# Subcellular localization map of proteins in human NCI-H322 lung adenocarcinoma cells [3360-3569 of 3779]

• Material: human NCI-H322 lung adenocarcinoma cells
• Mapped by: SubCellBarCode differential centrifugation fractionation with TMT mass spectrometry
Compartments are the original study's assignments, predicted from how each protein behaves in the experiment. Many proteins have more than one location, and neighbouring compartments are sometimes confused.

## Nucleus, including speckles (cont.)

| gene name | accession | name | note |
| --- | --- | --- | --- |
| COIL | P38432 | Coilin |  |
| CPSF1 | Q10570 | Cleavage and polyadenylation specificity factor subunit 1 |  |
| CPSF2 | Q9P2I0 | Cleavage and polyadenylation specificity factor subunit 2 |  |
| CRNKL1 | Q9BZJ0 | Crooked neck-like protein 1 |  |
| CWC22 | Q9HCG8 | Pre-mRNA-splicing factor CWC22 homolog |  |
| DDX39A | O00148 | ATP-dependent RNA helicase DDX39A |  |
| DDX39B | Q13838 | Spliceosome RNA helicase DDX39B |  |
| DDX49 | Q9Y6V7 | Probable ATP-dependent RNA helicase DDX49 |  |
| DEAF1 | O75398 | Deformed epidermal autoregulatory factor 1 homolog |  |
| DEDD | O75618 | Death effector domain-containing protein |  |
| DHX8 | Q14562 | ATP-dependent RNA helicase DHX8 |  |
| DLX6 | P56179 | Homeobox protein DLX-6 |  |
| DMAP1 | Q9NPF5 | DNA methyltransferase 1-associated protein 1 |  |
| EFTUD2 | Q15029 | 116 kDa U5 small nuclear ribonucleoprotein component |  |
| EHMT1 | Q9H9B1 | Histone-lysine N-methyltransferase EHMT1 |  |
| EHMT2 | Q96KQ7 | Histone-lysine N-methyltransferase EHMT2 |  |
| EIF4A3 | P38919 | Eukaryotic initiation factor 4A-III |  |
| EP400 | Q96L91 | E1A-binding protein p400 |  |
| EPC1 | Q9H2F5 | Enhancer of polycomb homolog 1 |  |
| ERH | P84090 | Enhancer of rudimentary homolog |  |
| ESCO1 | Q5FWF5 | N-acetyltransferase ESCO1 |  |
| ESRRA | P11474 | Steroid hormone receptor ERR1 |  |
| EZH2 | Q15910 | Histone-lysine N-methyltransferase EZH2 |  |
| FCF1 | Q9Y324 | rRNA-processing protein FCF1 homolog |  |
| FOSB | P53539 | Protein FosB |  |
| FOSL2 | P15408 | Fos-related antigen 2 |  |
| GATAD2A | Q86YP4 | Transcriptional repressor p66-alpha |  |
| HCFC2 | Q9Y5Z7 | Host cell factor 2 |  |
| HLTF | Q14527 | Helicase-like transcription factor |  |
| HMG20A | Q9NP66 | High mobility group protein 20A |  |
| HMGA1 | P17096 | High mobility group protein HMG-I/HMG-Y |  |
| HMGN1 | P05114 | Non-histone chromosomal protein HMG-14 |  |
| HMGN2 | P05204 | Non-histone chromosomal protein HMG-17 |  |
| HMGN3 | Q15651 | High mobility group nucleosome-binding domain-containing protein 3 |  |
| HNRNPH1 | P31943 | Heterogeneous nuclear ribonucleoprotein H |  |
| HNRNPH2 | P55795 | Heterogeneous nuclear ribonucleoprotein H2 |  |
| IK | Q13123 | Protein Red |  |
| ING2 | Q9H160 | Inhibitor of growth protein 2 |  |
| ING3 | Q9NXR8 | Inhibitor of growth protein 3 |  |
| INIP | Q9NRY2 | SOSS complex subunit C |  |
| INTS1 | Q8N201 | Integrator complex subunit 1 |  |
| INTS10 | Q9NVR2 | Integrator complex subunit 10 |  |
| INTS12 | Q96CB8 | Integrator complex subunit 12 |  |
| INTS2 | Q9H0H0 | Integrator complex subunit 2 |  |
| INTS4 | Q96HW7 | Integrator complex subunit 4 |  |
| INTS5 | Q6P9B9 | Integrator complex subunit 5 |  |
| INTS6 | Q9UL03 | Integrator complex subunit 6 |  |
| INTS7 | Q9NVH2 | Integrator complex subunit 7 |  |
| INTS8 | Q75QN2 | Integrator complex subunit 8 |  |
| INTS9 | Q9NV88 | Integrator complex subunit 9 |  |
| JADE1 | Q6IE81 | Protein Jade-1 |  |
| JUN | P05412 | Transcription factor Jun |  |
| JUNB | P17275 | Transcription factor JunB |  |
| JUND | P17535 | Transcription factor JunD |  |
| KANSL1 | Q7Z3B3 | KAT8 regulatory NSL complex subunit 1 |  |
| KANSL2 | Q9H9L4 | KAT8 regulatory NSL complex subunit 2 |  |
| KANSL3 | Q9P2N6 | KAT8 regulatory NSL complex subunit 3 |  |
| KAT5 | Q92993 | Histone acetyltransferase KAT5 |  |
| KAT7 | O95251 | Histone acetyltransferase KAT7 |  |
| KDM2A | Q9Y2K7 | Lysine-specific demethylase 2A |  |
| KDM5B | Q9UGL1 | Lysine-specific demethylase 5B |  |
| KDM6A | O15550 | Lysine-specific demethylase 6A |  |
| KDM6B | O15054 | Lysine-specific demethylase 6B |  |
| KHDRBS3 | O75525 | KH domain-containing, RNA-binding, signal transduction-associated protein 3 |  |
| KIF18B | Q86Y91 | Kinesin-like protein KIF18B |  |
| KIF20A | O95235 | Kinesin-like protein KIF20A | annotated in UniProt as Golgi and cytoplasm |
| KIF20B | Q96Q89 | Kinesin-like protein KIF20B |  |
| KIF22 | Q14807 | Kinesin-like protein KIF22 |  |
| KLHL7 | Q8IXQ5 | Kelch-like protein 7 |  |
| KMT2C | Q8NEZ4 | Histone-lysine N-methyltransferase 2C |  |
| L3MBTL2 | Q969R5 | Lethal(3)malignant brain tumor-like protein 2 |  |
| LCORL | Q8N3X6 | Ligand-dependent nuclear receptor corepressor-like protein |  |
| LMNA | P02545 | Prelamin-A/C |  |
| LRIF1 | Q5T3J3 | Ligand-dependent nuclear receptor-interacting factor 1 |  |
| MAU2 | Q9Y6X3 | MAU2 chromatid cohesion factor homolog |  |
| MBD2 | Q9UBB5 | Methyl-CpG-binding domain protein 2 |  |
| MBTD1 | Q05BQ5 | MBT domain-containing protein 1 |  |
| MCRS1 | Q96EZ8 | Microspherule protein 1 |  |
| MDC1 | Q14676 | Mediator of DNA damage checkpoint protein 1 |  |
| MDN1 | Q9NU22 | Midasin |  |
| MEAF6 | Q9HAF1 | Chromatin modification-related protein MEAF6 |  |
| MED26 | O95402 | Mediator of RNA polymerase II transcription subunit 26 |  |
| MFAP1 | P55081 | Microfibrillar-associated protein 1 |  |
| MGA | Q8IWI9 | MAX gene-associated protein |  |
| MLLT10 | P55197 | Protein AF-10 |  |
| MLLT6 | P55198 | Protein AF-17 |  |
| MTA1 | Q13330 | Metastasis-associated protein MTA1 |  |
| MTA3 | Q9BTC8 | Metastasis-associated protein MTA3 |  |
| MYC | P01106 | Myc proto-oncogene protein |  |
| NCOA5 | Q9HCD5 | Nuclear receptor coactivator 5 |  |
| NFE2L2 | Q16236 | Nuclear factor erythroid 2-related factor 2 |  |
| NFIL3 | Q16649 | Nuclear factor interleukin-3-regulated protein |  |
| NFKBIL1 | Q9UBC1 | NF-kappa-B inhibitor-like protein 1 |  |
| NIPBL | Q6KC79 | Nipped-B-like protein |  |
| NKTR | P30414 | NK-tumor recognition protein | annotated in UniProt as cell membrane |
| NOLC1 | Q14978 | Nucleolar and coiled-body phosphoprotein 1 |  |
| NPAT | Q14207 | Protein NPAT |  |
| NUP153 | P49790 | Nuclear pore complex protein Nup153 |  |
| NUP50 | Q9UKX7 | Nuclear pore complex protein Nup50 |  |
| NUP98 | P52948 | Nuclear pore complex protein Nup98-Nup96 |  |
| ORC3 | Q9UBD5 | Origin recognition complex subunit 3 |  |
| ORC5 | O43913 | Origin recognition complex subunit 5 |  |
| OTX1 | P32242 | Homeobox protein OTX1 |  |
| PAXBP1 | Q9Y5B6 | PAX3- and PAX7-binding protein 1 |  |
| PAXIP1 | Q6ZW49 | PAX-interacting protein 1 |  |
| PCGF1 | Q9BSM1 | Polycomb group RING finger protein 1 |  |
| PDS5B | Q9NTI5 | Sister chromatid cohesion protein PDS5 homolog B |  |
| PELP1 | Q8IZL8 | Proline-, glutamic acid- and leucine-rich protein 1 |  |
| PES1 | O00541 | Pescadillo homolog |  |
| PHF1 | O43189 | PHD finger protein 1 |  |
| PHF20 | Q9BVI0 | PHD finger protein 20 |  |
| PHF20L1 | A8MW92 | PHD finger protein 20-like protein 1 |  |
| PHF3 | Q92576 | PHD finger protein 3 |  |
| PHF5A | Q7RTV0 | PHD finger-like domain-containing protein 5A |  |
| PHRF1 | Q9P1Y6 | PHD and RING finger domain-containing protein 1 |  |
| POGZ | Q7Z3K3 | Pogo transposable element with ZNF domain |  |
| POLDIP3 | Q9BY77 | Polymerase delta-interacting protein 3 |  |
| POLR2A | P24928 | DNA-directed RNA polymerase II subunit RPB1 |  |
| POLR2D | O15514 | DNA-directed RNA polymerase II subunit RPB4 |  |
| POLR2E | P19388 | DNA-directed RNA polymerases I, II, and III subunit RPABC1 |  |
| POLR2G | P62487 | DNA-directed RNA polymerase II subunit RPB7 |  |
| PPIG | Q13427 | Peptidyl-prolyl cis-trans isomerase G |  |
| PPM1D | O15297 | Protein phosphatase 1D |  |
| PPP1R10 | Q96QC0 | Serine/threonine-protein phosphatase 1 regulatory subunit 10 |  |
| PPRC1 | Q5VV67 | Peroxisome proliferator-activated receptor gamma coactivator-related protein 1 |  |
| PRDM2 | Q13029 | PR domain zinc finger protein 2 |  |
| PRPF38A | Q8NAV1 | Pre-mRNA-splicing factor 38A |  |
| PRPF8 | Q6P2Q9 | Pre-mRNA-processing-splicing factor 8 |  |
| PSIP1 | O75475 | PC4 and SFRS1-interacting protein |  |
| RAD21 | O60216 | Double-strand-break repair protein rad21 homolog |  |
| RANBP2 | P49792 | E3 SUMO-protein ligase RanBP2 |  |
| RBM12B | Q8IXT5 | RNA-binding protein 12B |  |
| RBM14 | Q96PK6 | RNA-binding protein 14 |  |
| RBM15 | Q96T37 | RNA-binding protein 15 |  |
| RBM15B | Q8NDT2 | Putative RNA-binding protein 15B |  |
| RCC1 | P18754 | Regulator of chromosome condensation |  |
| RGPD3 | A6NKT7 | RanBP2-like and GRIP domain-containing protein 3 |  |
| RIF1 | Q5UIP0 | Telomere-associated protein RIF1 |  |
| RNF169 | Q8NCN4 | E3 ubiquitin-protein ligase RNF169 |  |
| RREB1 | Q92766 | Ras-responsive element-binding protein 1 |  |
| RRP15 | Q9Y3B9 | RRP15-like protein |  |
| SAMD1 | Q6SPF0 | Sterile alpha motif domain-containing protein 1 |  |
| SAP30L | Q9HAJ7 | Histone deacetylase complex subunit SAP30L |  |
| SCAF11 | Q99590 | Protein SCAF11 |  |
| SCAI | Q8N9R8 | Protein SCAI |  |
| SEH1L | Q96EE3 | Nucleoporin SEH1 |  |
| SENP2 | Q9HC62 | Sentrin-specific protease 2 |  |
| SENP7 | Q9BQF6 | Sentrin-specific protease 7 | annotated in UniProt as cytoplasm |
| SETD2 | Q9BYW2 | Histone-lysine N-methyltransferase SETD2 |  |
| SETD5 | Q9C0A6 | Histone-lysine N-methyltransferase SETD5 |  |
| SF3A1 | Q15459 | Splicing factor 3A subunit 1 |  |
| SF3A2 | Q15428 | Splicing factor 3A subunit 2 |  |
| SF3A3 | Q12874 | Splicing factor 3A subunit 3 |  |
| SF3B1 | O75533 | Splicing factor 3B subunit 1 |  |
| SF3B2 | Q13435 | Splicing factor 3B subunit 2 |  |
| SF3B3 | Q15393 | Splicing factor 3B subunit 3 |  |
| SF3B4 | Q15427 | Splicing factor 3B subunit 4 |  |
| SIMC1 | Q8NDZ2 | SUMO-interacting motif-containing protein 1 |  |
| SIN3B | O75182 | Paired amphipathic helix protein Sin3b |  |
| SLU7 | O95391 | Pre-mRNA-splicing factor SLU7 |  |
| SMARCA2 | P51531 | SWI/SNF-related matrix-associated actin-dependent regulator of chromatin subfamily A member 2 |  |
| SMARCD1 | Q96GM5 | SWI/SNF-related matrix-associated actin-dependent regulator of chromatin subfamily D member 1 |  |
| SMARCD2 | Q92925 | SWI/SNF-related matrix-associated actin-dependent regulator of chromatin subfamily D member 2 |  |
| SMC1A | Q14683 | Structural maintenance of chromosomes protein 1A |  |
| SMU1 | Q2TAY7 | WD40 repeat-containing protein SMU1 |  |
| SNIP1 | Q8TAD8 | Smad nuclear-interacting protein 1 |  |
| SNRNP200 | O75643 | U5 small nuclear ribonucleoprotein 200 kDa helicase |  |
| SNRNP27 | Q8WVK2 | U4/U6.U5 small nuclear ribonucleoprotein 27 kDa protein |  |
| SNRNP40 | Q96DI7 | U5 small nuclear ribonucleoprotein 40 kDa protein |  |
| SNW1 | Q13573 | SNW domain-containing protein 1 |  |
| SPIN4 | Q56A73 | Spindlin-4 |  |
| SPOP | O43791 | Speckle-type POZ protein |  |
| SRCAP | Q6ZRS2 | Helicase SRCAP |  |
| STAG1 | Q8WVM7 | Cohesin subunit SA-1 |  |
| STAG2 | Q8N3U4 | Cohesin subunit SA-2 |  |
| SUPT6H | Q7KZ85 | Transcription elongation factor SPT6 |  |
| SUZ12 | Q15022 | Polycomb protein SUZ12 |  |
| SYF2 | O95926 | Pre-mRNA-splicing factor SYF2 |  |
| SYMPK | Q92797 | Symplekin |  |
| TADA2A | O75478 | Transcriptional adapter 2-alpha |  |
| TAF1 | P21675 | Transcription initiation factor TFIID subunit 1 |  |
| TAF12 | Q16514 | Transcription initiation factor TFIID subunit 12 |  |
| TAF15 | Q92804 | TATA-binding protein-associated factor 2N |  |
| TAF3 | Q5VWG9 | Transcription initiation factor TFIID subunit 3 |  |
| TAF5 | Q15542 | Transcription initiation factor TFIID subunit 5 |  |
| TAF6 | P49848 | Transcription initiation factor TFIID subunit 6 |  |
| TAF9B | Q9HBM6 | Transcription initiation factor TFIID subunit 9B |  |
| TARDBP | Q13148 | TAR DNA-binding protein 43 |  |
| TBP | P20226 | TATA-box-binding protein |  |
| TBRG1 | Q3YBR2 | Transforming growth factor beta regulator 1 |  |
| TCF20 | Q9UGU0 | Transcription factor 20 |  |
| TCF7L2 | Q9NQB0 | Transcription factor 7-like 2 |  |
| TFIP11 | Q9UBB9 | Tuftelin-interacting protein 11 |  |
| TFPT | P0C1Z6 | TCF3 fusion partner |  |
| THOC1 | Q96FV9 | THO complex subunit 1 |  |
| THOC2 | Q8NI27 | THO complex subunit 2 |  |
| THOC5 | Q13769 | THO complex subunit 5 |  |
| THOC6 | Q86W42 | THO complex subunit 6 |  |
| THOC7 | Q6I9Y2 | THO complex subunit 7 |  |
| THRAP3 | Q9Y2W1 | Thyroid hormone receptor-associated protein 3 |  |
| TMPO | P42167 | Lamina-associated polypeptide 2, isoforms beta/gamma |  |
| TNRC18 | O15417 | Trinucleotide repeat-containing gene 18 protein |  |
| TPR | P12270 | Nucleoprotein TPR |  |
| TRERF1 | Q96PN7 | Transcriptional-regulating factor 1 |  |
| TRRAP | Q9Y4A5 | Transformation/transcription domain-associated protein |  |
| TTC14 | Q96N46 | Tetratricopeptide repeat protein 14 |  |
| TXNL4A | P83876 | Thioredoxin-like protein 4A |  |
| U2SURP | O15042 | U2 snRNP-associated SURP motif-containing protein |  |
| USF2 | Q15853 | Upstream stimulatory factor 2 |  |
| VPS72 | Q15906 | Vacuolar protein sorting-associated protein 72 homolog |  |